Title: Proteome of the whole-cell fraction of human iPSC-derived NGN2 neurons grown on porous membranes (1 to 362 of 6890)

Human induced pluripotent stem cells carrying a doxycycline-inducible neurogenin 2 transgene were converted into cortical-like excitatory neurons and grown for 17 days on microporous Boyden chamber membranes, so that neurites grow through the pores to the underside. The top of the membrane was scraped to collect the whole-cell fraction, which holds cell bodies, nuclei and the neurites that stay above the membrane. Proteins were digested and measured by label-free data-independent acquisition mass spectrometry.

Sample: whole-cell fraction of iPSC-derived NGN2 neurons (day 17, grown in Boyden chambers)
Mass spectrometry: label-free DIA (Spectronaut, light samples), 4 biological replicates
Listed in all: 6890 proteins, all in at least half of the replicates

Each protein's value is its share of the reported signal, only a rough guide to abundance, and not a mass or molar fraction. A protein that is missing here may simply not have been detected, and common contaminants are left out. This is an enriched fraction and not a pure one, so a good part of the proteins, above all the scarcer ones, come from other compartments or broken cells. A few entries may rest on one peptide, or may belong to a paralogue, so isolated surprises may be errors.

H4C1 (Histone H4); 44000 ppm
TUBB4B (Tubulin beta-4B chain); 35000 ppm
H2AC11/H2AC6/H2AC12/… (Histone H2A type 1); 34000 ppm
TUBA1A (Tubulin alpha-1A chain); 29000 ppm
ACTB (Actin, cytoplasmic 1); 25000 ppm
H2BC5/H2BC4/H2BC18/… (Histone H2B type 1-D); 17000 ppm
EEF1A1 (Elongation factor 1-alpha 1); 11000 ppm
HSP90AB1 (Heat shock protein HSP 90-beta); 10000 ppm
ATP5F1A (ATP synthase F(1) complex subunit alpha, mitochondrial); 8000 ppm
TUBB2A (Tubulin beta-2A chain); 7600 ppm
YWHAB (14-3-3 protein beta/alpha); 7600 ppm
TUBB6 (Tubulin beta-6 chain); 7500 ppm
PKM (Pyruvate kinase PKM); 6300 ppm
INA (Alpha-internexin); 5900 ppm
TRIM28 (Transcription intermediary factor 1-beta); 5300 ppm
MACROH2A1 (Core histone macro-H2A.1); 5100 ppm
RPS27A (Ubiquitin-ribosomal protein eS31 fusion protein); 4800 ppm
HNRNPA1 (Heterogeneous nuclear ribonucleoprotein A1); 4500 ppm
ATP5F1B (ATP synthase F(1) complex subunit beta, mitochondrial); 4500 ppm
NEFM (Neurofilament medium polypeptide); 4100 ppm
HNRNPA2B1 (Heterogeneous nuclear ribonucleoproteins A2/B1); 3900 ppm
CRMP1 (Dihydropyrimidinase-related protein 1); 3800 ppm
GAPDH (Glyceraldehyde-3-phosphate dehydrogenase); 3700 ppm
HNRNPK (Heterogeneous nuclear ribonucleoprotein K); 3700 ppm
HNRNPR (Heterogeneous nuclear ribonucleoprotein R); 3700 ppm
DPYSL2 (Dihydropyrimidinase-related protein 2); 3700 ppm
MAP1B (Microtubule-associated protein 1B); 3500 ppm
TUBB (Tubulin beta chain); 3500 ppm
VIM (Vimentin); 3400 ppm
HNRNPH1 (Heterogeneous nuclear ribonucleoprotein H); 3400 ppm
HNRNPA3 (Heterogeneous nuclear ribonucleoprotein A3); 3100 ppm
CKB (Creatine kinase B-type); 3000 ppm
VCP (Transitional endoplasmic reticulum ATPase); 3000 ppm
MDH2 (Malate dehydrogenase, mitochondrial); 3000 ppm
ACTA2 (Actin, aortic smooth muscle); 2900 ppm
PRDX1 (Peroxiredoxin-1); 2900 ppm
SLC25A5 (ADP/ATP translocase 2); 2800 ppm
SRSF3 (Serine/arginine-rich splicing factor 3); 2800 ppm
PPIA (Peptidyl-prolyl cis-trans isomerase A); 2700 ppm
VDAC3 (Non-selective voltage-gated ion channel VDAC3); 2700 ppm
EIF3E (Eukaryotic translation initiation factor 3 subunit E); 2600 ppm
HSP90B1 (Endoplasmin); 2500 ppm
H3-7 (Histone H3-7); 2500 ppm
HSPA8 (Heat shock cognate 71 kDa protein); 2500 ppm
MAPT (Microtubule-associated protein tau); 2400 ppm
CLTC (Clathrin heavy chain 1); 2400 ppm
ATP1A3 (Sodium/potassium-transporting ATPase subunit alpha-3); 2400 ppm
HMGA1 (High mobility group protein HMG-I/HMG-Y); 2300 ppm
RPL27A (Large ribosomal subunit protein uL15); 2300 ppm
RTN4 (Reticulon-4); 2300 ppm
RPS18 (Small ribosomal subunit protein uS13); 2300 ppm
ILF3 (Interleukin enhancer-binding factor 3); 2200 ppm
VDAC2 (Non-selective voltage-gated ion channel VDAC2); 2200 ppm
HNRNPM (Heterogeneous nuclear ribonucleoprotein M); 2100 ppm
PRPF19 (Pre-mRNA-processing factor 19); 2100 ppm
NPM1 (Nucleophosmin); 2000 ppm
RPS9 (Small ribosomal subunit protein uS4); 2000 ppm
RPL13 (Large ribosomal subunit protein eL13); 1900 ppm
HNRNPD (Heterogeneous nuclear ribonucleoprotein D0); 1900 ppm
HSPA9 (Stress-70 protein, mitochondrial); 1900 ppm
HSP90AA1 (Heat shock protein HSP 90-alpha); 1900 ppm
RPS25 (Small ribosomal subunit protein eS25); 1900 ppm
HSPA1A/HSPA1B (Heat shock 70 kDa protein 1A); 1900 ppm
HSPA2 (Heat shock-related 70 kDa protein 2); 1900 ppm
RPL26 (Large ribosomal subunit protein uL24); 1900 ppm
RPS3 (Small ribosomal subunit protein uS3); 1900 ppm
RPL21 (Large ribosomal subunit protein eL21); 1800 ppm
PDIA3 (Protein disulfide-isomerase A3); 1800 ppm
H1-5 (Histone H1.5); 1800 ppm
MT-CO2 (Cytochrome c oxidase subunit 2); 1800 ppm
GNAI2 (Guanine nucleotide-binding protein G(i) subunit alpha-2); 1800 ppm
ANXA5 (Annexin A5); 1700 ppm
HAS1 (Hyaluronan synthase 1); 1700 ppm
PRDX5 (Peroxiredoxin-5, mitochondrial); 1700 ppm
CS (Citrate synthase, mitochondrial); 1700 ppm
HNRNPC (Heterogeneous nuclear ribonucleoproteins C1/C2); 1700 ppm
DPYSL3 (Dihydropyrimidinase-related protein 3); 1700 ppm
EEF2 (Elongation factor 2); 1700 ppm
PLD3 (5'-3' exonuclease PLD3); 1700 ppm
H2BC20P/H2BC19P (Putative histone H2B type 2-C); 1700 ppm
PRDX2 (Peroxiredoxin-2); 1700 ppm
TUFM (Elongation factor Tu, mitochondrial); 1600 ppm
SFPQ (Splicing factor, proline- and glutamine-rich); 1600 ppm
RPS6 (Small ribosomal subunit protein eS6); 1600 ppm
RPL27 (Large ribosomal subunit protein eL27); 1600 ppm
CALR (Calreticulin); 1600 ppm
GANAB (Neutral alpha-glucosidase AB); 1600 ppm
PDIA6 (Protein disulfide-isomerase A6); 1500 ppm
SRSF1 (Serine/arginine-rich splicing factor 1); 1500 ppm
NCL (Nucleolin); 1500 ppm
EIF4A1 (Eukaryotic initiation factor 4A-I); 1500 ppm
NONO (Non-POU domain-containing octamer-binding protein); 1500 ppm
TKT (Transketolase); 1500 ppm
KATNAL2 (Katanin p60 ATPase-containing subunit A-like 2); 1400 ppm
CANX (Calnexin); 1400 ppm
HSPA5 (Endoplasmic reticulum chaperone BiP); 1400 ppm
CCT8 (T-complex protein 1 subunit theta); 1400 ppm
TPI1 (Triosephosphate isomerase); 1400 ppm
HNRNPU (Heterogeneous nuclear ribonucleoprotein U); 1400 ppm
LDHB (L-lactate dehydrogenase B chain); 1300 ppm
GSTP1 (Glutathione S-transferase P); 1300 ppm
RPS14 (Small ribosomal subunit protein uS11); 1300 ppm
HSPD1 (60 kDa heat shock protein, mitochondrial); 1300 ppm
PFN1 (Profilin-1); 1300 ppm
FAU (Ubiquitin-like FUBI-ribosomal protein eS30 fusion protein); 1300 ppm
NME2 (Nucleoside diphosphate kinase B); 1300 ppm
SNRPE (Small nuclear ribonucleoprotein E); 1300 ppm
GNAO1 (Guanine nucleotide-binding protein G(o) subunit alpha); 1300 ppm
XRCC5 (X-ray repair cross-complementing protein 5); 1300 ppm
XRCC6 (X-ray repair cross-complementing protein 6); 1300 ppm
DYNC1H1 (Cytoplasmic dynein 1 heavy chain 1); 1300 ppm
RPS7 (Small ribosomal subunit protein eS7); 1300 ppm
PEBP1 (Phosphatidylethanolamine-binding protein 1); 1200 ppm
APEX1 (DNA repair nuclease/redox regulator APEX1); 1200 ppm
HSPE1 (10 kDa heat shock protein, mitochondrial); 1200 ppm
PGK1 (Phosphoglycerate kinase 1); 1200 ppm
DDX17 (Probable ATP-dependent RNA helicase DDX17); 1200 ppm
SNRPD3 (Small nuclear ribonucleoprotein Sm D3); 1200 ppm
IGF2BP1 (Insulin-like growth factor 2 mRNA-binding protein 1); 1200 ppm
ACOT7 (Cytosolic acyl coenzyme A thioester hydrolase); 1100 ppm
ATP5MG (ATP synthase F(0) complex subunit g, mitochondrial); 1100 ppm
ENO1 (Alpha-enolase); 1100 ppm
RPL22 (Large ribosomal subunit protein eL22); 1100 ppm
H3C1 (Histone H3.1); 1100 ppm
MAP2 (Microtubule-associated protein 2); 1100 ppm
SYNCRIP (Heterogeneous nuclear ribonucleoprotein Q); 1100 ppm
CNTN1 (Contactin-1); 1100 ppm
UBA1 (Ubiquitin-like modifier-activating enzyme 1); 1100 ppm
NEFL (Neurofilament light polypeptide); 1100 ppm
TAF15 (TATA-binding protein-associated factor 2N); 1100 ppm
ENO2 (Gamma-enolase); 1100 ppm
DDOST (Dolichyl-diphosphooligosaccharide--protein glycosyltransferase 48 kDa subunit); 1100 ppm
RPS28 (Small ribosomal subunit protein eS28); 1100 ppm
PRKCG (Protein kinase C gamma type); 1100 ppm
RPS11 (Small ribosomal subunit protein uS17); 1100 ppm
RPS16 (Small ribosomal subunit protein uS9); 1100 ppm
DPYSL5 (Dihydropyrimidinase-related protein 5); 1100 ppm
DDX5 (Probable ATP-dependent RNA helicase DDX5); 1100 ppm
SLC25A3 (Solute carrier family 25 member 3); 1000 ppm
LARS1 (Leucine--tRNA ligase, cytoplasmic); 1000 ppm
USP5 (Ubiquitin carboxyl-terminal hydrolase 5); 1000 ppm
COX7A2 (Cytochrome c oxidase subunit 7A2, mitochondrial); 1000 ppm
AHCY (Adenosylhomocysteinase); 1000 ppm
RPL7 (Large ribosomal subunit protein uL30); 1000 ppm
PPIB (Peptidyl-prolyl cis-trans isomerase B); 1000 ppm
PRDX3 (Thioredoxin-dependent peroxide reductase, mitochondrial); 1000 ppm
LRAT (Lecithin retinol acyltransferase); 1000 ppm, detected in 3 of 4
PSMC3 (26S proteasome regulatory subunit 6A); 1000 ppm
RPS13 (Small ribosomal subunit protein uS15); 990 ppm
VAT1 (Synaptic vesicle membrane protein VAT-1 homolog); 990 ppm
RPL12 (Large ribosomal subunit protein uL11); 990 ppm
PDHA1 (Pyruvate dehydrogenase E1 component subunit alpha, somatic form, mitochondrial); 980 ppm
PABPC1 (Polyadenylate-binding protein 1); 970 ppm
PHGDH (D-3-phosphoglycerate dehydrogenase); 960 ppm
RPS15A (Small ribosomal subunit protein uS8); 960 ppm
SMPDL3B (Acid sphingomyelinase-like phosphodiesterase 3b); 940 ppm
DDX39B (Spliceosome RNA helicase DDX39B); 940 ppm
RDX (Radixin); 930 ppm
RACK1 (Small ribosomal subunit protein RACK1); 930 ppm
RPL14 (Large ribosomal subunit protein eL14); 930 ppm
RPN1 (Dolichyl-diphosphooligosaccharide--protein glycosyltransferase subunit 1); 930 ppm
FSCN1 (Fascin); 920 ppm
H1-4 (Histone H1.4); 920 ppm
TCP1 (T-complex protein 1 subunit alpha); 910 ppm
ELAVL4 (ELAV-like protein 4); 890 ppm
POLR1B (DNA-directed RNA polymerase I subunit RPA2); 890 ppm
RPS3A (Small ribosomal subunit protein eS1); 890 ppm
SRSF7 (Serine/arginine-rich splicing factor 7); 890 ppm
HK1 (Hexokinase-1); 880 ppm
CTSD (Cathepsin D); 880 ppm
ACO2 (Aconitate hydratase, mitochondrial); 880 ppm
EEF1G (Elongation factor 1-gamma); 880 ppm
CCT3 (T-complex protein 1 subunit gamma); 880 ppm
GOT2 (Aspartate aminotransferase, mitochondrial); 880 ppm
HMGB1 (High mobility group protein B1); 880 ppm
DBN1 (Drebrin); 870 ppm
HP1BP3 (Heterochromatin protein 1-binding protein 3); 870 ppm
PHB1 (Prohibitin 1); 870 ppm
RPL6 (Large ribosomal subunit protein eL6); 870 ppm
MAP1LC3B2/MAP1LC3B (Microtubule-associated protein 1 light chain 3 beta 2); 860 ppm
MIF (Macrophage migration inhibitory factor); 860 ppm
DCX (Neuronal migration protein doublecortin); 850 ppm
DNM2 (Dynamin-2); 840 ppm
EDIL3 (EGF-like repeat and discoidin I-like domain-containing protein 3); 810 ppm
MACROH2A2 (Core histone macro-H2A.2); 810 ppm
PSMC2 (26S proteasome regulatory subunit 7); 800 ppm
SLC25A4 (ADP/ATP translocase 1); 800 ppm
ARPC4 (Actin-related protein 2/3 complex subunit 4); 790 ppm
TUBB3 (Tubulin beta-3 chain); 790 ppm
GDI2 (Rab GDP dissociation inhibitor beta); 790 ppm
PRDX6 (Peroxiredoxin-6); 790 ppm
KPNB1 (Importin subunit beta-1); 780 ppm
H2AZ1/H2AZ2 (Histone H2A.Z); 780 ppm
SPATS2L (SPATS2-like protein); 780 ppm
ALDOA (Fructose-bisphosphate aldolase A); 770 ppm
RPL11 (Large ribosomal subunit protein uL5); 760 ppm
PDHB (Pyruvate dehydrogenase E1 component subunit beta, mitochondrial); 760 ppm
RPSA (Small ribosomal subunit protein uS2); 760 ppm
EPB41L3 (Band 4.1-like protein 3); 750 ppm
PHB2 (Prohibitin-2); 750 ppm
MYH10 (Myosin-10); 750 ppm
SPTBN1 (Spectrin beta chain, non-erythrocytic 1); 750 ppm
RPS8 (Small ribosomal subunit protein eS8); 750 ppm
RAB1B (Ras-related protein Rab-1B); 750 ppm
HYOU1 (Hypoxia up-regulated protein 1); 740 ppm
STIP1 (Stress-induced-phosphoprotein 1); 740 ppm
RPL9 (Large ribosomal subunit protein uL6); 740 ppm
SLC25A11 (Mitochondrial 2-oxoglutarate/malate carrier protein); 740 ppm
ARF3/ARF1 (ADP-ribosylation factor 3); 730 ppm
RTN1 (Reticulon-1); 720 ppm
SPTAN1 (Spectrin alpha chain, non-erythrocytic 1); 720 ppm
CASP3 (Caspase-3); 720 ppm
VDAC1 (Non-selective voltage-gated ion channel VDAC1); 710 ppm
RAB7A (Ras-related protein Rab-7a); 710 ppm
FASN (Fatty acid synthase); 710 ppm
RAN (GTP-binding nuclear protein Ran); 710 ppm
KHDRBS1 (KH domain-containing, RNA-binding, signal transduction-associated protein 1); 700 ppm
CFL1 (Cofilin-1); 700 ppm
CRABP1 (Cellular retinoic acid-binding protein 1); 700 ppm
ATP5MF (ATP synthase F(0) complex subunit f, mitochondrial); 700 ppm
CCT2 (T-complex protein 1 subunit beta); 700 ppm
PAFAH1B3 (Platelet-activating factor acetylhydrolase IB subunit alpha1); 690 ppm
RPS2 (Small ribosomal subunit protein uS5); 690 ppm
YWHAE (14-3-3 protein epsilon); 690 ppm
MDH1 (Malate dehydrogenase, cytoplasmic); 690 ppm
ASS1 (Argininosuccinate synthase); 690 ppm
TRA2B (Transformer-2 protein homolog beta); 690 ppm
IARS1 (Isoleucine--tRNA ligase, cytoplasmic); 680 ppm
RPL18 (Large ribosomal subunit protein eL18); 680 ppm
PPP2R1A (Serine/threonine-protein phosphatase 2A 65 kDa regulatory subunit A alpha isoform); 680 ppm
RPL3 (Large ribosomal subunit protein uL3); 670 ppm
NDUFB6 (NADH dehydrogenase [ubiquinone] 1 beta subcomplex subunit 6); 670 ppm
RPL23 (Large ribosomal subunit protein uL14); 670 ppm
RPS19 (Small ribosomal subunit protein eS19); 670 ppm
UBE2V1 (Ubiquitin-conjugating enzyme E2 variant 1); 670 ppm
IDH2 (Isocitrate dehydrogenase [NADP], mitochondrial); 670 ppm
HADHB (Trifunctional enzyme subunit beta, mitochondrial); 660 ppm
IDH1 (Isocitrate dehydrogenase [NADP] cytoplasmic); 660 ppm
MAGEA4 (Melanoma-associated antigen 4); 660 ppm
CHD1 (Chromodomain-helicase-DNA-binding protein 1); 660 ppm
LRRC59 (Leucine-rich repeat-containing protein 59); 660 ppm
RPL24 (Large ribosomal subunit protein eL24); 650 ppm
U2AF2 (Splicing factor U2AF 65 kDa subunit); 650 ppm
SERPINH1 (Serpin H1); 650 ppm
RPS10 (Small ribosomal subunit protein eS10); 650 ppm
RPS4X (Small ribosomal subunit protein eS4, X isoform); 650 ppm
DLST (Dihydrolipoyllysine-residue succinyltransferase component of 2-oxoglutarate dehydrogenase complex, mitochondrial); 640 ppm
RPL13A (Large ribosomal subunit protein uL13); 640 ppm
CAPZB (F-actin-capping protein subunit beta); 640 ppm
RPS24 (Small ribosomal subunit protein eS24); 640 ppm
UBE2N (Ubiquitin-conjugating enzyme E2 N); 630 ppm
KIF5C (Kinesin heavy chain isoform 5C); 610 ppm
PRKAR2B (cAMP-dependent protein kinase type II-beta regulatory subunit); 610 ppm
RPL4 (Large ribosomal subunit protein uL4); 600 ppm
DARS1 (Aspartate--tRNA ligase, cytoplasmic); 600 ppm
RAB2A (Ras-related protein Rab-2A); 590 ppm
ATP1B1 (Sodium/potassium-transporting ATPase subunit beta-1); 590 ppm
CNRIP1 (CB1 cannabinoid receptor-interacting protein 1); 590 ppm
SNRPGP15/SNRPG (Putative small nuclear ribonucleoprotein G-like protein 15); 590 ppm
UCHL1 (Ubiquitin carboxyl-terminal hydrolase isozyme L1); 590 ppm
ACADM (Medium-chain specific acyl-CoA dehydrogenase, mitochondrial); 590 ppm
ILF2 (Interleukin enhancer-binding factor 2); 590 ppm
RPL31 (Large ribosomal subunit protein eL31); 590 ppm
NAP1L1 (Nucleosome assembly protein 1-like 1); 590 ppm
CCT5 (T-complex protein 1 subunit epsilon); 590 ppm
EEF1A2 (Elongation factor 1-alpha 2); 590 ppm
ACTN1 (Alpha-actinin-1); 590 ppm
CAND1 (Cullin-associated NEDD8-dissociated protein 1); 580 ppm
CKAP4 (Cytoskeleton-associated protein 4); 580 ppm
CLIC1 (Chloride intracellular channel protein 1); 580 ppm
NES (Nestin); 580 ppm
NIPSNAP1 (Protein NipSnap homolog 1); 580 ppm
DHX9 (ATP-dependent RNA helicase A); 580 ppm
SNRPD1 (Small nuclear ribonucleoprotein Sm D1); 580 ppm
PYGB (Glycogen phosphorylase, brain form); 570 ppm
RER1 (Protein RER1); 570 ppm
HNRNPDL (Heterogeneous nuclear ribonucleoprotein D-like); 570 ppm
SNRNP70 (U1 small nuclear ribonucleoprotein 70 kDa); 570 ppm
ADD1 (Alpha-adducin); 570 ppm
SLC3A2 (Amino acid transporter heavy chain SLC3A2); 560 ppm
RUVBL2 (RuvB-like 2); 560 ppm
FIGNL1 (Fidgetin-like protein 1); 560 ppm
RPL19 (Large ribosomal subunit protein eL19); 550 ppm
ELAVL2 (ELAV-like protein 2); 550 ppm
ARL6IP5 (PRA1 family protein 3); 540 ppm
PSMA7 (Proteasome subunit alpha type-7); 540 ppm
ATP6V1A (V-type proton ATPase catalytic subunit A); 540 ppm
SF1 (Splicing factor 1); 540 ppm
NSF (Vesicle-fusing ATPase); 540 ppm
TMPO (Lamina-associated polypeptide 2, isoforms beta/gamma); 540 ppm
ATP5F1C (ATP synthase F(1) complex subunit gamma, mitochondrial); 530 ppm
ANXA6 (Annexin A6); 530 ppm
FKBP3 (Peptidyl-prolyl cis-trans isomerase FKBP3); 530 ppm
SERBP1 (SERPINE1 mRNA-binding protein 1); 520 ppm
ANK3 (Ankyrin-3); 520 ppm
THRAP3 (Thyroid hormone receptor-associated protein 3); 520 ppm
KHSRP (Far upstream element-binding protein 2); 520 ppm
RAB11B (Ras-related protein Rab-11B); 520 ppm
GNB2 (Guanine nucleotide-binding protein G(I)/G(S)/G(T) subunit beta-2); 510 ppm
YWHAZ (14-3-3 protein zeta/delta); 510 ppm
TUBAL3 (Tubulin alpha chain-like 3); 510 ppm
EIF5A (Eukaryotic translation initiation factor 5A-1); 510 ppm
CCT7 (T-complex protein 1 subunit eta); 510 ppm
PDIA4 (Protein disulfide-isomerase A4); 500 ppm
RPL18A (Large ribosomal subunit protein eL20); 500 ppm
AK5 (Adenylate kinase isoenzyme 5); 500 ppm
ELAVL1 (ELAV-like protein 1); 500 ppm
DNM1L (Dynamin-1-like protein); 490 ppm
FARSB (Phenylalanine--tRNA ligase beta subunit); 490 ppm
RAB10 (Ras-related protein Rab-10); 490 ppm
PRMT1 (Protein arginine N-methyltransferase 1); 490 ppm
ATP5PO (ATP synthase peripheral stalk subunit OSCP, mitochondrial); 490 ppm
CCT6A (T-complex protein 1 subunit zeta); 480 ppm
TRIM2 (Tripartite motif-containing protein 2); 480 ppm
LSAMP (Limbic system-associated membrane protein); 480 ppm
BRDT (Bromodomain testis-specific protein); 480 ppm
HSPA4 (Heat shock 70 kDa protein 4); 480 ppm
PPP2CB (Serine/threonine-protein phosphatase 2A catalytic subunit beta isoform); 480 ppm
SARS1 (Serine--tRNA ligase, cytoplasmic); 480 ppm
DDX3X (ATP-dependent RNA helicase DDX3X); 480 ppm
SNRPA1 (U2 small nuclear ribonucleoprotein A'); 470 ppm
YWHAG (14-3-3 protein gamma); 470 ppm
RTN3 (Reticulon-3); 470 ppm
SLC25A13 (Electrogenic aspartate/glutamate antiporter SLC25A13, mitochondrial); 470 ppm
P4HB (Protein disulfide-isomerase); 470 ppm
SNRPD2 (Small nuclear ribonucleoprotein Sm D2); 470 ppm
THY1 (Thy-1 membrane glycoprotein); 470 ppm
HNRNPL (Heterogeneous nuclear ribonucleoprotein L); 470 ppm
HSD17B10 (3-hydroxyacyl-CoA dehydrogenase type-2); 460 ppm
CYB5R3 (NADH-cytochrome b5 reductase 3); 460 ppm
OGDH (2-oxoglutarate dehydrogenase complex component E1); 460 ppm
UBE4A (Ubiquitin conjugation factor E4 A); 460 ppm
NPEPPS (Puromycin-sensitive aminopeptidase); 460 ppm
VARS1 (Valine--tRNA ligase); 460 ppm
ACLY (ATP-citrate synthase); 460 ppm
RAB11A (Ras-related protein Rab-11A); 460 ppm
EIF4A2 (Eukaryotic initiation factor 4A-II); 460 ppm
RPL28 (Large ribosomal subunit protein eL28); 460 ppm
DNM3 (Dynamin-3); 460 ppm
EEF1B2 (Elongation factor 1-beta); 450 ppm
EIF3C (Eukaryotic translation initiation factor 3 subunit C); 450 ppm
SET (Protein SET); 450 ppm
GOT1 (Aspartate aminotransferase, cytoplasmic); 450 ppm
KRT8 (Keratin, type II cytoskeletal 8); 450 ppm
PSIP1 (PC4 and SFRS1-interacting protein); 450 ppm
CORO1C (Coronin-1C); 450 ppm
DUSP11 (RNA/RNP complex-1-interacting phosphatase); 450 ppm
RAP1B (Ras-related protein Rap-1b); 450 ppm
RBMX (RNA-binding motif protein, X chromosome); 450 ppm
HMGB2 (High mobility group protein B2); 450 ppm
RPL10 (Large ribosomal subunit protein uL16); 450 ppm
SSRP1 (FACT complex subunit SSRP1); 450 ppm
MGST3 (Glutathione S-transferase 3, mitochondrial); 450 ppm
ADH5 (Alcohol dehydrogenase class-3); 450 ppm
DYNC1LI1 (Cytoplasmic dynein 1 light intermediate chain 1); 450 ppm
C1QBP (Complement component 1 Q subcomponent-binding protein, mitochondrial); 440 ppm
GNAS (Guanine nucleotide-binding protein G(s) subunit alpha isoforms short); 440 ppm
SEPTIN2 (Septin-2); 440 ppm
RAB35 (Ras-related protein Rab-35); 440 ppm
PFKL (ATP-dependent 6-phosphofructokinase, liver type); 440 ppm
PLBD2 (Putative phospholipase B-like 2); 440 ppm
TUBB2B (Tubulin beta-2B chain); 440 ppm

Tubulins, cytoplasmic actin and core histones are among the most abundant proteins, as expected for a fraction that keeps the nuclei. Nuclear RNA-binding proteins such as HNRNPA1, HNRNPA2B1, HNRNPK and HNRNPA3 rank high. Neuronal cytoskeletal markers, including alpha-internexin, neurofilament medium chain, MAP1B and tau, confirm the neuronal identity.